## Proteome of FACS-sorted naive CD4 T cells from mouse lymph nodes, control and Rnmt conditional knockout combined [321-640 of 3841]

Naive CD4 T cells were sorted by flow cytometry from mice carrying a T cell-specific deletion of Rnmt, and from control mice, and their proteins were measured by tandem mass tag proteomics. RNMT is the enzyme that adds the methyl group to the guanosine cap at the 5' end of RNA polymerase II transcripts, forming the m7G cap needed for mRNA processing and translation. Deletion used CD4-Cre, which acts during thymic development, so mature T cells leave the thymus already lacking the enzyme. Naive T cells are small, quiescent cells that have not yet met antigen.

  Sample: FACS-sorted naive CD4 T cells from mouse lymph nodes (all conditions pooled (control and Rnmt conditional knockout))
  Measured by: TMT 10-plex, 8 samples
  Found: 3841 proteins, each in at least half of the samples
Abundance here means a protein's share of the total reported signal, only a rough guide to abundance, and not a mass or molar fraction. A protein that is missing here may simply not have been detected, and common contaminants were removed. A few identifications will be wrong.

| Gene | Abundance (ppm) |
| --- | --- |
| Eprs1 | 660 |
| Cad | 660 |
| Rps14 | 660 |
| Usp5 | 660 |
| Mcm7 | 660 |
| Hnrnpa0 | 650 |
| Rps28 | 650 |
| Psma6 | 650 |
| Stip1 | 650 |
| Smarca4 | 650 |
| Nop58 | 640 |
| Dek | 640 |
| Psmd5 | 640 |
| Sh3kbp1 | 640 |
| Copa | 630 |
| Myo9b | 630 |
| Eif3d | 630 |
| Psmc6 | 630 |
| Rab7a | 630 |
| Ppp1r12a | 630 |
| Plcg1 | 630 |
| Rpl10/Rpl10l | 630 |
| Hcls1 | 630 |
| Tcof1 | 630 |
| Mcm5 | 630 |
| Eno1 | 630 |
| Slc25a11 | 620 |
| Ap1b1 | 620 |
| Cbfb | 620 |
| Gdi2 | 620 |
| Eif3e | 620 |
| Pdha1 | 620 |
| Pds5a | 620 |
| Rab11b/Rab11a | 620 |
| Gpd2 | 620 |
| Srp68 | 620 |
| Ruvbl2 | 620 |
| Rrp9 | 610 |
| Capn1 | 610 |
| Rbm25 | 610 |
| Ccar2 | 610 |
| Bin2 | 610 |
| Ilf3 | 610 |
| Dnm1l | 610 |
| Mcm3 | 610 |
| Cnot1 | 610 |
| Eif3b | 610 |
| Coro1b | 610 |
| Phf5a | 610 |
| Cbx3 | 600 |
| Ago2 | 600 |
| Gimap1 | 600 |
| Lck | 600 |
| Kcnab2 | 600 |
| Nsun2 | 600 |
| Gart | 590 |
| Itpr3 | 590 |
| Srsf3 | 590 |
| Capza1 | 590 |
| Dock11 | 590 |
| Acaa2 | 590 |
| Arhgap25 | 590 |
| Sec11a | 590 |
| Inpp5d | 590 |
| Ahsa1 | 580 |
| Add1 | 580 |
| Rbm22 | 580 |
| Pml | 580 |
| Cse1l | 580 |
| Rpl10a | 580 |
| Eif3c | 580 |
| Psmb8 | 570 |
| Grk2 | 570 |
| Psmd6 | 570 |
| Sfxn3 | 570 |
| Lrpprc | 570 |
| Prpf19 | 560 |
| Calr | 560 |
| Cirbp | 560 |
| Cd6 | 560 |
| Sp110 | 560 |
| Supt6h | 560 |
| Prkar1a | 560 |
| Dcps | 550 |
| Atp6v1b2 | 550 |
| Rbm8a | 550 |
| Sin3a | 550 |
| Raly | 550 |
| Nme1/Nme2 | 540 |
| Arhgef6 | 540 |
| Eif4a3 | 540 |
| Tardbp | 540 |
| Esyt2 | 540 |
| Tpp2 | 540 |
| Elmo1 | 540 |
| Mthfd1l | 540 |
| Uso1 | 540 |
| Pgd | 530 |
| Hsp90b1 | 530 |
| Dis3 | 530 |
| Psma3 | 530 |
| Rbbp7 | 530 |
| Sympk | 530 |
| Got1 | 530 |
| Mybbp1a | 530 |
| Rigi | 530 |
| Rps15a | 530 |
| Sap18 | 530 |
| Lgals9 | 530 |
| Tkt | 530 |
| Rnf40 | 530 |
| Mogs | 530 |
| Hadha | 530 |
| Hcfc1 | 520 |
| Khsrp | 520 |
| M6pr | 520 |
| Rpn2 | 520 |
| Ephx1 | 520 |
| Smarcd2 | 520 |
| Pfkl | 520 |
| Tufm | 520 |
| Dgka | 510 |
| Pyhin1/Ifi214 | 510 |
| Akr1b1 | 510 |
| Smarcc2 | 510 |
| Rps2 | 510 |
| Zc3h13 | 510 |
| Phgdh | 510 |
| Arcn1 | 510 |
| Mad1l1 | 510 |
| Cyfip2 | 510 |
| Rasgrp2 | 510 |
| Pgk1 | 510 |
| Kif2a | 510 |
| Crocc | 500 |
| Mndal | 500 |
| Cdk11b | 500 |
| Rpl31 | 500 |
| Acly | 500 |
| Vrk3 | 500 |
| Eif2s1 | 500 |
| Dnaja2 | 500 |
| Snrpd2 | 500 |
| Prkcsh | 500 |
| Sars1 | 490 |
| Osgep | 490 |
| Sltm | 490 |
| Api5 | 490 |
| Rock1 | 490 |
| Ptbp3 | 490 |
| Ccar1 | 490 |
| Rnh1 | 490 |
| Anp32a | 490 |
| Cox4i1 | 490 |
| Naa15 | 490 |
| Ncbp2 | 490 |
| Rela | 490 |
| Pspc1 | 480 |
| Taldo1 | 480 |
| Tpm4 | 480 |
| Psma7 | 480 |
| Pgm2 | 480 |
| Dnajc3 | 480 |
| Copg1 | 480 |
| Ablim1 | 480 |
| Bub3 | 480 |
| Rps7 | 480 |
| Nup155 | 480 |
| Sec23b | 480 |
| Ccm2 | 480 |
| Pnkp | 470 |
| Supt16h | 470 |
| Impa1 | 470 |
| Rpl19 | 470 |
| Por | 470 |
| Dctn1 | 470 |
| Son | 470 |
| Apbb1ip | 470 |
| Psme1 | 470 |
| Aco1 | 470 |
| Prpf3 | 470 |
| Nat10 | 470 |
| Xrn2 | 470 |
| Clasp2 | 470 |
| Myo18a | 460 |
| Rprd1b | 460 |
| Galk1 | 460 |
| Arhgap1 | 460 |
| Strn | 460 |
| Idh2 | 460 |
| Stag1 | 460 |
| Zc3hav1 | 460 |
| Bclaf1 | 460 |
| Alyref | 450 |
| Cdc73 | 450 |
| Kars1 | 450 |
| Canx | 450 |
| Cul5 | 450 |
| Arhgdib | 450 |
| Ilkap | 450 |
| Cdc5l | 450 |
| Tmem43 | 450 |
| Abcf1 | 440 |
| Aldh4a1 | 440 |
| Tars1 | 440 |
| Ehd3 | 440 |
| Got2 | 440 |
| Itgal | 440 |
| Pstpip1 | 440 |
| Sting1 | 440 |
| Acadm | 440 |
| Top1 | 440 |
| Eif3g | 440 |
| Eif2s3x | 440 |
| Ctbp1 | 440 |
| Smarce1 | 440 |
| Prpsap2 | 440 |
| Stat5a | 440 |
| Etfb | 440 |
| Arhgef18 | 440 |
| Madd | 440 |
| Atp2a2 | 440 |
| Rassf2 | 430 |
| Arf1/Arf3/Arf2 | 430 |
| Smu1 | 430 |
| Poldip3 | 430 |
| Sdha | 430 |
| Chd8 | 430 |
| Cd4 | 430 |
| Glyr1 | 430 |
| Fdxr | 430 |
| Ubxn1 | 430 |
| Tmed2 | 430 |
| Cs | 430 |
| Plrg1 | 430 |
| Rpl27 | 430 |
| Chmp1b2 | 420 |
| Kif5b | 420 |
| Vasp | 420 |
| Arhgef2 | 420 |
| Hars1 | 420 |
| Csk | 420 |
| Ptpn11 | 420 |
| Mtch2 | 420 |
| Pepd | 420 |
| B4galnt1 | 420 |
| Trip12 | 410 |
| Rdx | 410 |
| Ckb | 410 |
| Usp24 | 410 |
| Prrc2c | 410 |
| Gnb2 | 410 |
| Letm1 | 410 |
| Rpl7 | 410 |
| Mfap1 | 410 |
| Pdcd6ip | 410 |
| Rab21 | 410 |
| Npepps | 410 |
| Psmb10 | 410 |
| Iqgap2 | 410 |
| Pik3r1 | 400 |
| Slc25a3 | 400 |
| Ppib | 400 |
| Cndp2 | 400 |
| Men1 | 400 |
| Nxf1 | 400 |
| Psmd1 | 400 |
| Pafah1b1 | 400 |
| Myl6 | 400 |
| Tra2a | 400 |
| Mecp2 | 400 |
| Csde1 | 390 |
| Ndufa9 | 390 |
| Paics | 390 |
| Chchd3 | 390 |
| Usp9x | 390 |
| Rpl14 | 390 |
| Snw1 | 390 |
| Satb1 | 390 |
| Ints1 | 390 |
| Hspa14 | 390 |
| Psip1 | 390 |
| Inpp5b | 390 |
| Hsd17b4 | 390 |
| Exosc10 | 390 |
| Naca | 390 |
| Lnpep | 390 |
| Acap1 | 390 |
| Adss2 | 390 |
| Ranbp3 | 390 |
| Pdhb | 390 |
| Stt3a | 390 |
| Cmpk2 | 390 |
| Mat2a | 390 |
| Prkd2 | 390 |
| Mars1 | 380 |
| Safb2 | 380 |
| Gstp1 | 380 |
| Pym1 | 380 |
| Pcca | 380 |
| Mrto4 | 380 |
| Htatsf1 | 380 |
| Aldh3a2 | 380 |
| Eml2 | 380 |
| Nup188 | 380 |
| Map1s | 380 |
| Apmap | 380 |
| Arglu1 | 380 |
| Gak | 380 |
| Gtpbp4 | 380 |
| Birc6 | 380 |
| Snrpa1 | 380 |
| Nsf | 380 |
| U2surp | 380 |
| Sh3bgrl3 | 370 |
| Aars1 | 370 |
| Erap1 | 370 |
| Sarnp | 370 |
| Grap2 | 370 |
| Brd4 | 370 |